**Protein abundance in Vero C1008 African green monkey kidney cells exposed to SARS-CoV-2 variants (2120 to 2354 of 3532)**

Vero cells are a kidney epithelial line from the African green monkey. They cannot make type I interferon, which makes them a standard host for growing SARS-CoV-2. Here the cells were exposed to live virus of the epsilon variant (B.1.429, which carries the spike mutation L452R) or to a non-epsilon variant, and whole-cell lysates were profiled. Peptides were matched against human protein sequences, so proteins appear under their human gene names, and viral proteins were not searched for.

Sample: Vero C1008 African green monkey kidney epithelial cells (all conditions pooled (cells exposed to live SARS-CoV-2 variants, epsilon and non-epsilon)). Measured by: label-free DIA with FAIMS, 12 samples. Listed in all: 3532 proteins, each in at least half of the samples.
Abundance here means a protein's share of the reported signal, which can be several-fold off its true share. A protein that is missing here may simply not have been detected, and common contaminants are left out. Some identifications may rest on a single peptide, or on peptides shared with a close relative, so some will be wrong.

• PSMG3 (Proteasome assembly chaperone 3) [Q9BT73] | 35 ppm
• MRPL46 (Large ribosomal subunit protein mL46) [Q9H2W6] | 35 ppm
• LACTB (Serine beta-lactamase-like protein LACTB, mitochondrial) [P83111] | 35 ppm
• NUP62 (Nuclear pore glycoprotein p62) [P37198] | 35 ppm
• TM9SF1 (Transmembrane 9 superfamily member 1) [O15321] | 35 ppm
• CRYL1 (Lambda-crystallin homolog) [Q9Y2S2] | 35 ppm
• DNAJC11 (DnaJ homolog subfamily C member 11) [Q9NVH1] | 35 ppm
• PDXDC1 (Pyridoxal-dependent decarboxylase domain-containing protein 1) [Q6P996] | 35 ppm
• RAB9A (Ras-related protein Rab-9A) [P51151] | 35 ppm, seen in 11 of 12
• SERPINB1 (Leukocyte elastase inhibitor) [P30740] | 35 ppm
• CAB39 (Calcium-binding protein 39) [Q9Y376] | 35 ppm
• VAC14 (Protein VAC14 homolog) [Q08AM6] | 35 ppm
• PPP1R13L (RelA-associated inhibitor) [Q8WUF5] | 35 ppm
• DYNC2H1 (Cytoplasmic dynein 2 heavy chain 1) [Q8NCM8] | 35 ppm
• MPHOSPH8 (M-phase phosphoprotein 8) [Q99549] | 35 ppm
• PPM1L (Protein phosphatase 1L) [Q5SGD2] | 35 ppm
• CDKN2AIP (CDKN2A-interacting protein) [Q9NXV6] | 35 ppm, seen in 11 of 12
• THADA (tRNA (32-2'-O)-methyltransferase regulator THADA) [Q6YHU6] | 34 ppm
• MARCKS (Myristoylated alanine-rich C-kinase substrate) [P29966] | 34 ppm
• SNRPA (U1 small nuclear ribonucleoprotein A) [P09012] | 34 ppm, seen in 11 of 12
• TAMM41 (Phosphatidate cytidylyltransferase, mitochondrial) [Q96BW9] | 34 ppm
• STAT5B (Signal transducer and activator of transcription 5B) [P51692] | 34 ppm
• CLIC6 (Chloride intracellular channel protein 6) [Q96NY7] | 34 ppm
• TBL2 (Transducin beta-like protein 2) [Q9Y4P3] | 34 ppm
• ITGB5 (Integrin beta-5) [P18084] | 34 ppm, seen in 9 of 12
• HAT1 (Histone acetyltransferase type B catalytic subunit) [O14929] | 34 ppm
• COMMD9 (COMM domain-containing protein 9) [Q9P000] | 34 ppm
• CANT1 (Soluble calcium-activated nucleotidase 1) [Q8WVQ1] | 34 ppm
• ABCB10 (ATP-binding cassette sub-family B member 10, mitochondrial) [Q9NRK6] | 34 ppm
• POLR1C (DNA-directed RNA polymerases I and III subunit RPAC1) [O15160] | 34 ppm
• HLA-F (HLA class I histocompatibility antigen, alpha chain F) [P30511] | 34 ppm
• ACOT9 (Acyl-coenzyme A thioesterase 9, mitochondrial) [Q9Y305] | 34 ppm
• SGPL1 (Sphingosine-1-phosphate lyase 1) [O95470] | 34 ppm
• COL1A1 (Collagen alpha-1(I) chain) [P02452] | 34 ppm
• SNX8 (Sorting nexin-8) [Q9Y5X2] | 34 ppm
• IRF2BP1 (Interferon regulatory factor 2-binding protein 1) [Q8IU81] | 34 ppm
• EARS2 (Nondiscriminating glutamyl-tRNA synthetase EARS2, mitochondrial) [Q5JPH6] | 34 ppm
• RBM27 (RNA-binding protein 27) [Q9P2N5] | 34 ppm
• RBM4B/RBM4 (RNA-binding protein 4B) [Q9BQ04] | 33 ppm
• DNAJC19 (Mitochondrial import inner membrane translocase subunit TIM14) [Q96DA6] | 33 ppm
• NELFCD (Negative elongation factor C/D) [Q8IXH7] | 33 ppm
• LARP4B (La-related protein 4B) [Q92615] | 33 ppm
• TSR1 (Pre-rRNA-processing protein TSR1 homolog) [Q2NL82] | 33 ppm
• TMX1 (Thioredoxin-related transmembrane protein 1) [Q9H3N1] | 33 ppm
• GNAS (Guanine nucleotide-binding protein G(s) subunit alpha isoforms short) [P63092] | 33 ppm
• ADPRS (ADP-ribosylhydrolase ARH3) [Q9NX46] | 33 ppm
• KLC1 (Kinesin light chain 1) [Q07866] | 33 ppm
• ALG2 (Alpha-1,3/1,6-mannosyltransferase ALG2) [Q9H553] | 33 ppm
• MAP2K4 (Dual specificity mitogen-activated protein kinase kinase 4) [P45985] | 33 ppm
• NT5DC1 (5'-nucleotidase domain-containing protein 1) [Q5TFE4] | 33 ppm
• RBM15 (RNA-binding protein 15) [Q96T37] | 33 ppm
• LMAN2L (VIP36-like protein) [Q9H0V9] | 33 ppm
• RNF20 (E3 ubiquitin-protein ligase BRE1A) [Q5VTR2] | 33 ppm
• ATP11A (Phospholipid-transporting ATPase IH) [P98196] | 33 ppm
• CTSC (Dipeptidyl peptidase 1) [P53634] | 33 ppm
• PTPN23 (Tyrosine-protein phosphatase non-receptor type 23) [Q9H3S7] | 33 ppm
• PTPN13 (Tyrosine-protein phosphatase non-receptor type 13) [Q12923] | 33 ppm
• H3C15 (Histone H3.2) [Q71DI3] | 33 ppm
• UACA (Uveal autoantigen with coiled-coil domains and ankyrin repeats) [Q9BZF9] | 33 ppm
• OXSM (3-oxoacyl-[acyl-carrier-protein] synthase, mitochondrial) [Q9NWU1] | 33 ppm
• DOCK6 (Dedicator of cytokinesis protein 6) [Q96HP0] | 33 ppm
• PBLD (Phenazine biosynthesis-like domain-containing protein) [P30039] | 33 ppm
• DPP9 (Dipeptidyl peptidase 9) [Q86TI2] | 33 ppm
• LEMD3 (Inner nuclear membrane protein Man1) [Q9Y2U8] | 33 ppm, seen in 11 of 12
• CGN (Cingulin) [Q9P2M7] | 33 ppm
• AGO2/AGO1 (Protein argonaute-2) [Q9UKV8] | 33 ppm
• NRBP1 (Nuclear receptor-binding protein) [Q9UHY1] | 33 ppm
• RPAP3 (RNA polymerase II-associated protein 3) [Q9H6T3] | 33 ppm, seen in 11 of 12
• CYP3A5 (Cytochrome P450 3A5) [P20815] | 33 ppm
• KIF2A (Kinesin-like protein KIF2A) [O00139] | 33 ppm
• STT3B (Dolichyl-diphosphooligosaccharide--protein glycosyltransferase subunit STT3B) [Q8TCJ2] | 33 ppm
• HIF1AN (Hypoxia-inducible factor 1-alpha inhibitor) [Q9NWT6] | 33 ppm, seen in 11 of 12
• PTPMT1 (Phosphatidylglycerophosphatase and protein-tyrosine phosphatase 1) [Q8WUK0] | 32 ppm
• LRRC40 (Leucine-rich repeat-containing protein 40) [Q9H9A6] | 32 ppm
• MCCC1 (Methylcrotonoyl-CoA carboxylase subunit alpha, mitochondrial) [Q96RQ3] | 32 ppm
• MITD1 (MIT domain-containing protein 1) [Q8WV92] | 32 ppm, seen in 9 of 12
• NAMPT (Nicotinamide phosphoribosyltransferase) [P43490] | 32 ppm
• NOM1 (Nucleolar MIF4G domain-containing protein 1) [Q5C9Z4] | 32 ppm
• PDPR (Pyruvate dehydrogenase phosphatase regulatory subunit, mitochondrial) [Q8NCN5] | 32 ppm
• SMPD4 (Sphingomyelin phosphodiesterase 4) [Q9NXE4] | 32 ppm
• DRG2 (Developmentally-regulated GTP-binding protein 2) [P55039] | 32 ppm
• TBC1D8B (TBC1 domain family member 8B) [Q0IIM8] | 32 ppm
• ATP6V1F (V-type proton ATPase subunit F) [Q16864] | 32 ppm
• TXN2 (Thioredoxin, mitochondrial) [Q99757] | 32 ppm
• FAAH (Fatty-acid amide hydrolase 1) [O00519] | 32 ppm
• PCM1 (Pericentriolar material 1 protein) [Q15154] | 32 ppm
• PLEKHA6 (Pleckstrin homology domain-containing family A member 6) [Q9Y2H5] | 32 ppm
• DPP4 (Dipeptidyl peptidase 4) [P27487] | 32 ppm
• COPG2 (Coatomer subunit gamma-2) [Q9UBF2] | 32 ppm
• SNF8 (Vacuolar-sorting protein SNF8) [Q96H20] | 32 ppm
• SH3GLB1 (Endophilin-B1) [Q9Y371] | 32 ppm
• CTPS2 (CTP synthase 2) [Q9NRF8] | 32 ppm
• KDM3B (Lysine-specific demethylase 3B) [Q7LBC6] | 32 ppm
• ACBD3 (Golgi resident protein GCP60) [Q9H3P7] | 32 ppm
• PSME3IP1 (PSME3-interacting protein) [Q9GZU8] | 32 ppm
• HDAC2 (Histone deacetylase 2) [Q92769] | 32 ppm
• RPS26 (Small ribosomal subunit protein eS26) [P62854] | 32 ppm
• RAI14 (Ankycorbin) [Q9P0K7] | 32 ppm
• SMARCC1 (SWI/SNF complex subunit SMARCC1) [Q92922] | 32 ppm
• ZBTB8OS (Protein archease) [Q8IWT0] | 32 ppm
• RPL32 (Large ribosomal subunit protein eL32) [P62910] | 32 ppm
• AK4 (Adenylate kinase 4, mitochondrial) [P27144] | 32 ppm
• PRPSAP1 (Phosphoribosyl pyrophosphate synthase-associated protein 1) [Q14558] | 32 ppm
• RBMS1 (RNA-binding motif, single-stranded-interacting protein 1) [P29558] | 32 ppm
• ARMC8 (Armadillo repeat-containing protein 8) [Q8IUR7] | 31 ppm
• PYCR1 (Pyrroline-5-carboxylate reductase 1, mitochondrial) [P32322] | 31 ppm, seen in 9 of 12
• FAM98C (Protein FAM98C) [Q17RN3] | 31 ppm
• LUC7L (Putative RNA-binding protein Luc7-like 1) [Q9NQ29] | 31 ppm
• RHOT1 (Mitochondrial Rho GTPase 1) [Q8IXI2] | 31 ppm
• FTCD (Formimidoyltransferase-cyclodeaminase) [O95954] | 31 ppm
• UBE2L6 (Ubiquitin/ISG15-conjugating enzyme E2 L6) [O14933] | 31 ppm
• LSM14A (Protein LSM14 homolog A) [Q8ND56] | 31 ppm
• RFC2 (Replication factor C subunit 2) [P35250] | 31 ppm
• SMYD5 (Protein-lysine N-trimethyltransferase SMYD5) [Q6GMV2] | 31 ppm
• MRPL21 (Large ribosomal subunit protein bL21m) [Q7Z2W9] | 31 ppm
• TOMM20 (Mitochondrial import receptor subunit TOM20 homolog) [Q15388] | 31 ppm
• ENDOG (Endonuclease G, mitochondrial) [Q14249] | 31 ppm
• RPP25L (Ribonuclease P protein subunit p25-like protein) [Q8N5L8] | 31 ppm
• DST (Dystonin) [Q03001] | 31 ppm
• CNN2 (Calponin-2) [Q99439] | 31 ppm
• UTP18 (U3 small nucleolar RNA-associated protein 18 homolog) [Q9Y5J1] | 31 ppm
• MVD (Diphosphomevalonate decarboxylase) [P53602] | 31 ppm
• C9orf78 (Splicing factor C9orf78) [Q9NZ63] | 31 ppm
• SEC24B (Protein transport protein Sec24B) [O95487] | 31 ppm
• JAGN1 (Protein jagunal homolog 1) [Q8N5M9] | 31 ppm
• PTDSS1 (Phosphatidylserine synthase 1) [P48651] | 31 ppm, seen in 11 of 12
• ECE1 (Endothelin-converting enzyme 1) [P42892] | 31 ppm
• SDF2L1 (Stromal cell-derived factor 2-like protein 1) [Q9HCN8] | 31 ppm
• EXOC7 (Exocyst complex component 7) [Q9UPT5] | 31 ppm
• SMARCA4 (SWI/SNF-related matrix-associated actin-dependent regulator of chromatin subfamily A member 4) [P51532] | 31 ppm
• GRN (Progranulin) [P28799] | 31 ppm
• DYNC1I2 (Cytoplasmic dynein 1 intermediate chain 2) [Q13409] | 31 ppm
• CHMP2A (Charged multivesicular body protein 2a) [O43633] | 31 ppm
• NBN (Nibrin) [O60934] | 30 ppm, seen in 11 of 12
• COPS5 (COP9 signalosome complex subunit 5) [Q92905] | 30 ppm, seen in 11 of 12
• PAK4 (Serine/threonine-protein kinase PAK 4) [O96013] | 30 ppm
• PAXBP1 (PAX3- and PAX7-binding protein 1) [Q9Y5B6] | 30 ppm
• ACSL1 (Long-chain-fatty-acid--CoA ligase 1) [P33121] | 30 ppm
• NCDN (Neurochondrin) [Q9UBB6] | 30 ppm
• DHX36 (ATP-dependent DNA/RNA helicase DHX36) [Q9H2U1] | 30 ppm
• SLC25A1 (Tricarboxylate transport protein, mitochondrial) [P53007] | 30 ppm
• NCBP3 (Nuclear cap-binding protein subunit 3) [Q53F19] | 30 ppm
• MCU (Calcium uniporter protein, mitochondrial) [Q8NE86] | 30 ppm
• RANBP9 (Ran-binding protein 9) [Q96S59] | 30 ppm
• LZIC (Protein LZIC) [Q8WZA0] | 30 ppm
• PAOX (Peroxisomal N(1)-acetyl-spermine/spermidine oxidase) [Q6QHF9] | 30 ppm
• PGP (Glycerol-3-phosphate phosphatase) [A6NDG6] | 30 ppm
• RAD23A (UV excision repair protein RAD23 homolog A) [P54725] | 30 ppm
• WDR54 (WD repeat-containing protein 54) [Q9H977] | 30 ppm
• MBOAT7 (Membrane-bound acylglycerophosphatidylinositol O-acyltransferase MBOAT7) [Q96N66] | 30 ppm
• FEN1 (Flap endonuclease 1) [P39748] | 30 ppm
• ROMO1 (Reactive oxygen species modulator 1) [P60602] | 30 ppm
• TCEA1 (Transcription elongation factor A protein 1) [P23193] | 30 ppm
• STUB1 (E3 ubiquitin-protein ligase CHIP) [Q9UNE7] | 30 ppm
• POSTN (Periostin) [Q15063] | 30 ppm
• FBXL6 (F-box/LRR-repeat protein 6) [Q8N531] | 30 ppm
• DIABLO (Diablo IAP-binding mitochondrial protein) [Q9NR28] | 30 ppm
• DHCR7 (7-dehydrocholesterol reductase) [Q9UBM7] | 30 ppm
• NUP50 (Nuclear pore complex protein Nup50) [Q9UKX7] | 30 ppm
• ATG5 (Autophagy protein 5) [Q9H1Y0] | 30 ppm
• ATP6V1C1 (V-type proton ATPase subunit C 1) [P21283] | 30 ppm
• TBC1D17 (TBC1 domain family member 17) [Q9HA65] | 30 ppm, seen in 10 of 12
• PHYHIPL (Phytanoyl-CoA hydroxylase-interacting protein-like) [Q96FC7] | 30 ppm, seen in 10 of 12
• SYMPK (Symplekin) [Q92797] | 30 ppm
• PCNP (PEST proteolytic signal-containing nuclear protein) [Q8WW12] | 30 ppm
• LHX1/LHX5 (LIM/homeobox protein Lhx1) [P48742] | 29 ppm
• EMC3 (ER membrane protein complex subunit 3) [Q9P0I2] | 29 ppm
• IPO9 (Importin-9) [Q96P70] | 29 ppm, seen in 11 of 12
• HNRNPAB (Heterogeneous nuclear ribonucleoprotein A/B) [Q99729] | 29 ppm
• SLC25A4 (ADP/ATP translocase 1) [P12235] | 29 ppm
• CELA1 (Chymotrypsin-like elastase family member 1) [Q9UNI1] | 29 ppm, seen in 11 of 12
• GDPD1 (Lysophospholipase D GDPD1) [Q8N9F7] | 29 ppm
• RPS6KA1 (Ribosomal protein S6 kinase alpha-1) [Q15418] | 29 ppm
• WASF2 (Actin-binding protein WASF2) [Q9Y6W5] | 29 ppm
• ZDHHC5 (Palmitoyltransferase ZDHHC5) [Q9C0B5] | 29 ppm, seen in 11 of 12
• TLN2 (Talin-2) [Q9Y4G6] | 29 ppm
• ACAD10 (Acyl-CoA dehydrogenase family member 10) [Q6JQN1] | 29 ppm
• WAPL (Wings apart-like protein homolog) [Q7Z5K2] | 29 ppm, seen in 11 of 12
• CCDC6 (Coiled-coil domain-containing protein 6) [Q16204] | 29 ppm
• TSPAN3 (Tetraspanin-3) [O60637] | 29 ppm, seen in 10 of 12
• DACH1 (Dachshund homolog 1) [Q9UI36] | 29 ppm, seen in 11 of 12
• POLDIP3 (Polymerase delta-interacting protein 3) [Q9BY77] | 29 ppm
• SEC22B (Vesicle-trafficking protein SEC22b) [O75396] | 29 ppm
• YES1/SRC (Tyrosine-protein kinase Yes) [P07947] | 29 ppm, seen in 11 of 12
• FECH (Ferrochelatase, mitochondrial) [P22830] | 29 ppm
• EFNB1 (Ephrin-B1) [P98172] | 29 ppm, seen in 10 of 12
• CRLF3 (Cytokine receptor-like factor 3) [Q8IUI8] | 29 ppm
• COG8 (Conserved oligomeric Golgi complex subunit 8) [Q96MW5] | 29 ppm
• IDH3B (Isocitrate dehydrogenase [NAD] subunit beta, mitochondrial) [O43837] | 29 ppm
• UBXN6 (UBX domain-containing protein 6) [Q9BZV1] | 29 ppm
• FERMT2 (Fermitin family homolog 2) [Q96AC1] | 29 ppm
• ABCC3 (ATP-binding cassette sub-family C member 3) [O15438] | 29 ppm
• EXOSC9 (Exosome complex component RRP45) [Q06265] | 29 ppm
• GAMT (Guanidinoacetate N-methyltransferase) [Q14353] | 29 ppm
• POLE3 (DNA polymerase epsilon subunit 3) [Q9NRF9] | 29 ppm
• NPNT (Nephronectin) [Q6UXI9] | 29 ppm
• SCYL2 (SCY1-like protein 2) [Q6P3W7] | 29 ppm
• TSEN34 (tRNA-splicing endonuclease subunit Sen34) [Q9BSV6] | 29 ppm
• SRP19 (Signal recognition particle 19 kDa protein) [P09132] | 28 ppm
• STRN4 (Striatin-4) [Q9NRL3] | 28 ppm
• ACTL6A (Actin-like protein 6A) [O96019] | 28 ppm
• AP2S1 (AP-2 complex subunit sigma) [P53680] | 28 ppm
• TBC1D2 (TBC1 domain family member 2A) [Q9BYX2] | 28 ppm
• ANXA3 (Annexin A3) [P12429] | 28 ppm
• XPO4 (Exportin-4) [Q9C0E2] | 28 ppm, seen in 11 of 12
• XRN1 (5'-3' exoribonuclease 1) [Q8IZH2] | 28 ppm, seen in 9 of 12
• SMARCB1 (SWI/SNF-related matrix-associated actin-dependent regulator of chromatin subfamily B member 1) [Q12824] | 28 ppm
• VRK1 (Serine/threonine-protein kinase VRK1) [Q99986] | 28 ppm, seen in 10 of 12
• XPNPEP3 (Xaa-Pro aminopeptidase 3) [Q9NQH7] | 28 ppm
• P4HTM (Transmembrane prolyl 4-hydroxylase) [Q9NXG6] | 28 ppm
• ARMC1 (Armadillo repeat-containing protein 1) [Q9NVT9] | 28 ppm
• APOO (MICOS complex subunit MIC26) [Q9BUR5] | 28 ppm
• CDC16 (Cell division cycle protein 16 homolog) [Q13042] | 28 ppm, seen in 11 of 12
• ARSB (Arylsulfatase B) [P15848] | 28 ppm
• INTS9 (Integrator complex subunit 9) [Q9NV88] | 28 ppm
• VWA8 (von Willebrand factor A domain-containing protein 8) [A3KMH1] | 28 ppm
• PCYT2 (Ethanolamine-phosphate cytidylyltransferase) [Q99447] | 28 ppm
• SNX4 (Sorting nexin-4) [O95219] | 28 ppm
• COPS7A (COP9 signalosome complex subunit 7a) [Q9UBW8] | 28 ppm
• FAM83H (Protein FAM83H) [Q6ZRV2] | 28 ppm
• PFKFB2 (6-phosphofructo-2-kinase/fructose-2,6-bisphosphatase 2) [O60825] | 28 ppm
• PPP1R21 (Protein phosphatase 1 regulatory subunit 21) [Q6ZMI0] | 28 ppm
• PIP4K2A/PIP4K2B (Phosphatidylinositol 5-phosphate 4-kinase type-2 alpha) [P48426] | 28 ppm
• PBRM1 (Protein polybromo-1) [Q86U86] | 28 ppm
• TCIRG1 (V-type proton ATPase 116 kDa subunit a 3) [Q13488] | 28 ppm
• H1-0 (Histone H1.0) [P07305] | 28 ppm
• ABAT (4-aminobutyrate aminotransferase, mitochondrial) [P80404] | 28 ppm
• AP4S1 (AP-4 complex subunit sigma-1) [Q9Y587] | 28 ppm
• MAK16 (Protein MAK16 homolog) [Q9BXY0] | 28 ppm
• MTIF2 (Translation initiation factor IF-2, mitochondrial) [P46199] | 28 ppm, seen in 10 of 12
• MARS2 (Methionine--tRNA ligase, mitochondrial) [Q96GW9] | 28 ppm
• AIDA (Axin interactor, dorsalization-associated protein) [Q96BJ3] | 28 ppm
• DNMT1 (DNA (cytosine-5)-methyltransferase 1) [P26358] | 28 ppm
• ERGIC3 (Endoplasmic reticulum-Golgi intermediate compartment protein 3) [Q9Y282] | 28 ppm
• PPP1R12A (Protein phosphatase 1 regulatory subunit 12A) [O14974] | 28 ppm